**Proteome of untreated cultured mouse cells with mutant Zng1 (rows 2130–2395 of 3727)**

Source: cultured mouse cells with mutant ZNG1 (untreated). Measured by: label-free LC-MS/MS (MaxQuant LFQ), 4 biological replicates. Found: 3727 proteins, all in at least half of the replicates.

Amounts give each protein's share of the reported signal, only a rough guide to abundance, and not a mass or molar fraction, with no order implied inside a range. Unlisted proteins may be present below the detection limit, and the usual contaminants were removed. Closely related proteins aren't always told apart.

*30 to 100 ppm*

| Gene name | Protein name |
| --- | --- |
| Aamp | Angio-associated migratory cell protein |
| Aar2 | Protein AAR2 homolog |
| Aatf | Protein AATF |
| Abcc3 | ATP-binding cassette sub-family C member 3 |
| Acyp1 | Acylphosphatase-1 |
| Adnp | Activity-dependent neuroprotector homeobox protein |
| Ago2 | Protein argonaute-2 |
| Ahctf1 | Protein ELYS |
| Ahsa2 | Activator of 90 kDa heat shock protein ATPase homolog 2 |
| Ak6 | Adenylate kinase isoenzyme 6 |
| Akt1s1 | Proline-rich AKT1 substrate 1 |
| Alg2 | Alpha-1,3/1,6-mannosyltransferase ALG2 |
| Anapc5 | Anaphase-promoting complex subunit 5 |
| Ap3d1 | AP-3 complex subunit delta-1 |
| Ap3m1 | AP-3 complex subunit mu-1 |
| Arl2 | ADP-ribosylation factor-like protein 2 |
| Armc10 | Armadillo repeat-containing protein 10 |
| Arpc5l | Actin-related protein 2/3 complex subunit 5-like protein |
| Asf1a | Histone chaperone ASF1A |
| Ash2l | Set1/Ash2 histone methyltransferase complex subunit ASH2 |
| Atg4b | Cysteine protease ATG4B |
| Atl3 | Atlastin-3 |
| Atp6v0a1 | V-type proton ATPase 116 kDa subunit a 1 |
| Babam1 | BRISC and BRCA1-A complex member 1 |
| Bcl2l13 | Bcl-2-like protein 13 |
| Bptf | Bromodomain PHD finger transcription factor |
| Brix1 | Ribosome biogenesis protein BRX1 homolog |
| Brox | BRO1 domain-containing protein BROX |
| Capn1 | Calpain-1 catalytic subunit |
| Cat | Catalase |
| Ccdc124 | Coiled-coil domain-containing protein 124 |
| Ccndbp1 | Cyclin-D1-binding protein 1 |
| Ccnt1 | Cyclin-T1 |
| Cd82 | CD82 antigen |
| Cdk11b | Cyclin-dependent kinase 11B |
| Cfap36 | Cilia- and flagella-associated protein 36 |
| Chaf1a | Chromatin assembly factor 1 subunit A |
| Chaf1b | Chromatin assembly factor 1 subunit B |
| Chmp2b | Charged multivesicular body protein 2b |
| Chtop | Chromatin target of PRMT1 protein |
| Clasp1 | CLIP-associating protein 1 |
| Clpx | ATP-dependent clpX-like chaperone, mitochondrial |
| Coasy | Bifunctional coenzyme A synthase |
| Cog5 | Conserved oligomeric Golgi complex subunit 5 |
| Cpsf2 | Cleavage and polyadenylation specificity factor subunit 2 |
| Creld1 | Protein disulfide isomerase Creld1 |
| Cryzl1 | Quinone oxidoreductase-like protein 1 |
| Cul5 | Cullin-5 |
| Custos | Protein CUSTOS |
| Cwc22 | Pre-mRNA-splicing factor CWC22 homolog |
| Cyth2 | Cytohesin-2 |
| Czib | CXXC motif containing zinc binding protein |
| Dag1 | Dystroglycan 1 |
| Dcp1a | mRNA-decapping enzyme 1A |
| Ddah2 | Putative hydrolase DDAH2 |
| Ddx24 | ATP-dependent RNA helicase DDX24 |
| Dhcr7 | 7-dehydrocholesterol reductase |
| Dhx30 | ATP-dependent RNA helicase DHX30 |
| Dlgap4 | Disks large-associated protein 4 |
| Dock7 | Dedicator of cytokinesis protein 7 |
| Dph6 | Diphthine--ammonia ligase |
| Dpm1 | Dolichol-phosphate mannosyltransferase subunit 1 |
| Dsp | Desmoplakin |
| Dtd1 | D-aminoacyl-tRNA deacylase 1 |
| Dtymk | Thymidylate kinase |
| Dusp9 | Dual specificity protein phosphatase |
| Ebna1bp2 | Probable rRNA-processing protein EBP2 |
| Eefsec | Selenocysteine-specific elongation factor |
| Efl1 | Elongation factor-like GTPase 1 |
| Eif2d | Eukaryotic translation initiation factor 2D |
| Emc4 | ER membrane protein complex subunit 4 |
| Emg1 | Ribosomal RNA small subunit methyltransferase NEP1 |
| Eml2 | Echinoderm microtubule-associated protein-like 2 |
| Eny2 | Transcription and mRNA export factor ENY2 |
| Ergic1 | Endoplasmic reticulum-Golgi intermediate compartment protein 1 |
| Esrp1 | Epithelial splicing regulatory protein 1 |
| Exoc1 | Exocyst complex component 1 |
| Exosc1 | Exosome complex component CSL4 |
| Exosc6 | Exosome complex component MTR3 |
| Fam50a | Protein FAM50A |
| Fam91a1 | Protein FAM91A1 |
| Fblim1 | Filamin-binding LIM protein 1 |
| Fdft1 | Squalene synthase |
| Fermt1 | Fermitin family homolog 1 |
| Fis1 | Mitochondrial fission 1 protein |
| Fkbp15 | FK506-binding protein 15 |
| Fmr1 | Fragile X messenger ribonucleoprotein 1 |
| Fnta | Protein farnesyltransferase/geranylgeranyltransferase type-1 subunit alpha |
| Frmd8 | FERM domain-containing protein 8 |
| Gapvd1 | GTPase-activating protein and VPS9 domain-containing protein 1 |
| Gba1 | Lysosomal acid glucosylceramidase |
| Gemin4 | Gem (Nuclear organelle) associated protein 4 |
| Gnas | Guanine nucleotide-binding protein G(s) subunit alpha isoforms short |
| Gnl2 | Nucleolar GTP-binding protein 2 |
| Gnpda1 | Glucosamine-6-phosphate deaminase 1 |
| Gns | N-acetylglucosamine-6-sulfatase |
| Golph3 | Golgi phosphoprotein 3 |
| Gosr1 | Golgi SNAP receptor complex member 1 |
| Gprc5a | Retinoic acid-induced protein 3 |
| Gsdma | Gasdermin-A |
| Gsk3a | Glycogen synthase kinase-3 alpha |
| Gstm5 | Glutathione S-transferase Mu 5 |
| Gtf2b | Transcription initiation factor IIB |
| Hagh | Hydroxyacylglutathione hydrolase, mitochondrial |
| Haus3 | HAUS augmin-like complex subunit 3 |
| Hbs1l | HBS1-like protein |
| Hccs | Holocytochrome c-type synthase |
| Ik | Protein Red |
| Ivns1abp | Influenza virus NS1A-binding protein homolog |
| Kdm1a | Lysine-specific histone demethylase 1A |
| Kif23 | Kinesin-like protein KIF23 |
| Kif2a | Kinesin-like protein KIF2A |
| Leo1 | RNA polymerase-associated protein LEO1 |
| Lig3 | DNA ligase 3 |
| Lmo7 | LIM domain only 7 |
| LRWD1 | Leucine-rich repeat and WD repeat-containing protein 1 |
| Lsm7 | U6 snRNA-associated Sm-like protein LSm7 |
| Macf1 | Actin cross-linking family 7 |
| Magt1 | Dolichyl-diphosphooligosaccharide--protein glycosyltransferase subunit MAGT1 |
| Map1b | Microtubule-associated protein 1B |
| Mbnl2 | Muscleblind-like protein 2 |
| Mcmbp | Mini-chromosome maintenance complex-binding protein |
| Mcts1 | Malignant T-cell-amplified sequence 1 |
| Mecr | Enoyl-[acyl-carrier-protein] reductase, mitochondrial |
| Mix23 | Protein MIX23 |
| Mlec | Malectin |
| Mrpl1 | Large ribosomal subunit protein uL1m |
| Mrpl19 | Large ribosomal subunit protein bL19m |
| Mrpl38 | Large ribosomal subunit protein mL38 |
| Mrpl53 | Large ribosomal subunit protein mL53 |
| Mrps18b | Small ribosomal subunit protein mS40 |
| Mrps27 | Small ribosomal subunit protein mS27 |
| Mrps34 | Small ribosomal subunit protein mS34 |
| Msi2 | RNA-binding protein Musashi homolog 2 |
| Mtarc2 | Mitochondrial amidoxime reducing component 2 |
| Mtco1 | Cytochrome c oxidase subunit 1 |
| Mvb12a | Multivesicular body subunit 12A |
| Myl3/Myl1 | Myosin light chain 3 |
| Myo18a | Unconventional myosin-XVIIIa |
| Myo1e | Unconventional myosin-Ie |
| Naa40 | N-alpha-acetyltransferase 40 |
| Naglu | Alpha-N-acetylglucosaminidase |
| Ncoa5 | Nuclear receptor coactivator 5 |
| Ndc1 | Nucleoporin NDC1 |
| Ndufa5 | NADH dehydrogenase [ubiquinone] 1 alpha subcomplex subunit 5 |
| Necap2 | Adaptin ear-binding coat-associated protein 2 |
| Nelfcd | Negative elongation factor D |
| Niban1 | Protein Niban 1 |
| Nisch | Nischarin |
| Nop10 | H/ACA ribonucleoprotein complex subunit 3 |
| Nop16 | Nucleolar protein 16 |
| Nosip | Nitric oxide synthase-interacting protein |
| Nptn | Neuroplastin |
| Nubp1 | Cytosolic Fe-S cluster assembly factor NUBP1 |
| Nudt9 | ADP-ribose pyrophosphatase, mitochondrial |
| Nup37 | Nucleoporin Nup37 |
| Nup58 | Nucleoporin p58/p45 |
| Otud6b | Deubiquitinase OTUD6B |
| Paf1 | RNA polymerase II-associated factor 1 homolog |
| Pawr | PRKC apoptosis WT1 regulator protein |
| Pax8 | Paired box protein Pax-8 |
| Pcyt2 | Ethanolamine-phosphate cytidylyltransferase |
| Pdcd11 | Protein RRP5 homolog |
| Pde12 | 2',5'-phosphodiesterase 12 |
| Pdk3 | [Pyruvate dehydrogenase (acetyl-transferring)] kinase isozyme 3, mitochondrial |
| Pds5b | Sister chromatid cohesion protein PDS5 homolog B |
| Pfn2 | Profilin-2 |
| Pgrmc1 | Membrane-associated progesterone receptor component 1 |
| Pih1d1 | PIH1 domain-containing protein 1 |
| Plcd3 | 1-phosphatidylinositol 4,5-bisphosphate phosphodiesterase delta-3 |
| Plekhs1 | Pleckstrin homology domain-containing family S member 1 |
| Plk1 | Serine/threonine-protein kinase PLK1 |
| Pmm1 | Phosphomannomutase 1 |
| Pno1 | RNA-binding protein PNO1 |
| Podxl | Podocalyxin |
| Pola1 | DNA polymerase alpha catalytic subunit |
| Pold2 | DNA polymerase delta subunit 2 |
| Polr1a | DNA-directed RNA polymerase I subunit RPA1 |
| Polr1d | DNA-directed RNA polymerases I and III subunit RPAC2 |
| Polr2b | DNA-directed RNA polymerase II subunit RPB2 |
| Ppp1r12a | Protein phosphatase 1 regulatory subunit 12A |
| Ppp4r3b | Serine/threonine-protein phosphatase 4 regulatory subunit 3B |
| Ppp6c | Serine/threonine-protein phosphatase 6 catalytic subunit |
| Ppp6r3 | Serine/threonine-protein phosphatase 6 regulatory subunit 3 |
| Pqbp1 | Polyglutamine-binding protein 1 |
| Prim2 | DNA primase large subunit |
| Prmt3 | Protein arginine N-methyltransferase 3 |
| Prpf38a | Pre-mRNA-splicing factor 38A |
| Psph | Phosphoserine phosphatase |
| Ptp4a2 | Protein tyrosine phosphatase type IVA 2 |
| Ptpn11 | Tyrosine-protein phosphatase non-receptor type 11 |
| Pwp1 | Periodic tryptophan protein 1 homolog |
| Pym1 | Partner of Y14 and mago |
| Rab21 | Ras-related protein Rab-21 |
| Rab25 | Ras-related protein Rab-25 |
| Rab5a | Ras-related protein Rab-5A |
| Racgap1 | Rac GTPase-activating protein 1 |
| Rad51 | DNA repair protein RAD51 homolog 1 |
| Rbbp5 | Retinoblastoma-binding protein 5 |
| Rbbp6 | E3 ubiquitin-protein ligase RBBP6 |
| Rbm12 | RNA-binding protein 12 |
| Rbm17 | Splicing factor 45 |
| Reep6 | Receptor expression-enhancing protein 6 |
| Rexo2 | Oligoribonuclease, mitochondrial |
| Rhog | Rho-related GTP-binding protein RhoG |
| Rhot1 | Mitochondrial Rho GTPase 1 |
| Rpf2 | Ribosome production factor 2 homolog |
| Rpia | Ribose-5-phosphate isomerase |
| Rps6ka1 | Ribosomal protein S6 kinase alpha-1 |
| Samm50 | Sorting and assembly machinery component 50 homolog |
| Sbds | Ribosome maturation protein SBDS |
| Sdf2l1 | Stromal cell-derived factor 2-like protein 1 |
| Sdhc | Succinate dehydrogenase cytochrome b560 subunit, mitochondrial |
| Sestd1 | SEC14 domain and spectrin repeat-containing protein 1 |
| Skic2 | Superkiller complex protein 2 |
| Slc25a17 | Peroxisomal membrane protein PMP34 |
| Slirp | SRA stem-loop-interacting RNA-binding protein, mitochondrial |
| Smad4 | Mothers against decapentaplegic homolog 4 |
| Smap | Small acidic protein |
| Smarce1 | SWI/SNF-related matrix-associated actin-dependent regulator of chromatin subfamily E member 1 |
| Smpd4 | Sphingomyelin phosphodiesterase 4 |
| Smyd5 | Protein-lysine N-trimethyltransferase SMYD5 |
| Snx12 | Sorting nexin-12 |
| Snx6 | Sorting nexin-6 |
| Spag9 | C-Jun-amino-terminal kinase-interacting protein 4 |
| Spart | Spartin |
| Ssbp1 | Single-stranded DNA-binding protein, mitochondrial |
| Stk3 | Serine/threonine-protein kinase 3 |
| Stx8 | Syntaxin-8 |
| Taok1 | Serine/threonine-protein kinase TAO1 |
| Tbc1d2 | TBC1 domain family member 2A |
| Tbcd | Tubulin-specific chaperone D |
| Tbl1x | F-box-like/WD repeat-containing protein TBL1X |
| Thoc2 | THO complex subunit 2 |
| Thoc6 | THO complex subunit 6 homolog |
| Thumpd3 | tRNA (guanine(6)-N(2))-methyltransferase THUMP3 |
| Tmtc3 | Protein O-mannosyl-transferase TMTC3 |
| Tom1l1 | TOM1-like protein 1 |
| Tpx2 | Targeting protein for Xklp2 |
| Trim32 | E3 ubiquitin-protein ligase TRIM32 |
| Trip13 | Pachytene checkpoint protein 2 homolog |
| Trip6 | Thyroid receptor-interacting protein 6 |
| Trmt1 | tRNA (guanine(26)-N(2))-dimethyltransferase |
| Ttc39b | Tetratricopeptide repeat protein 39B |
| Ube2e1 | Ubiquitin-conjugating enzyme E2 E1 |
| Ube4b | Ubiquitin conjugation factor E4 B |
| Ubqln4 | Ubiquilin-4 |
| Uqcc1 | Ubiquinol-cytochrome c reductase complex assembly factor 1 |
| Urb1 | Nucleolar pre-ribosomal-associated protein 1 |
| Usp47 | Ubiquitin carboxyl-terminal hydrolase 47 |
| Utp18 | U3 small nucleolar RNA-associated protein 18 homolog |
| Utp20 | Small subunit processome component 20 homolog |
| Utrn | Utrophin |
| Vbp1 | Prefoldin subunit 3 |
| Vps25 | Vacuolar protein-sorting-associated protein 25 |
| Vps36 | Vacuolar protein-sorting-associated protein 36 |
| Wdhd1 | WD repeat and HMG-box DNA-binding protein 1 |
| Wdr43 | WD repeat-containing protein 43 |
| Wdr6 | tRNA (34-2'-O)-methyltransferase regulator WDR6 |
| Wnk1 | Serine/threonine-protein kinase WNK1 |
| Xpnpep3 | Xaa-Pro aminopeptidase 3 |
| Xrcc4 | DNA repair protein XRCC4 |
| Yars2 | Tyrosine--tRNA ligase, mitochondrial |
| Ythdf1 | YTH domain-containing family protein 1 |
| Zc3h18 | Zinc finger CCCH domain-containing protein 18 |
| Znf185 | Zinc finger protein 185 |